# Danio rerio eno1b, phosphopyruvate hydratase [Q6PC89]

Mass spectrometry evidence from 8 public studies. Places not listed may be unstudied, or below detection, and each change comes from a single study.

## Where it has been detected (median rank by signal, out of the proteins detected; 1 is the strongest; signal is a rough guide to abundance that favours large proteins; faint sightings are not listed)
eye	rank 130 of 1700 (2 studies, 67 to 190)
medulla oblongata	rank 120 of 580 (1 study)
telencephalon	rank 180 of 700 (1 study)
tectum and habenula	rank 230 of 720 (1 study)
gastrointestinal tract	rank 740 of 1700 (1 study)
PAC2 cells	rank 1700 of 6400 (1 study)
sperm	rank 1600 of 4700 (1 study)
embryo	rank 2400 of 3800 (1 study)
larval trunk	rank 3300 of 5700 (1 study)

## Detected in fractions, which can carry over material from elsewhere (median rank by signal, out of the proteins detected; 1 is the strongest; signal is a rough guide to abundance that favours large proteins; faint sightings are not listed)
retina photoreceptors, outer segments	rank 46 of 1000 (1 study)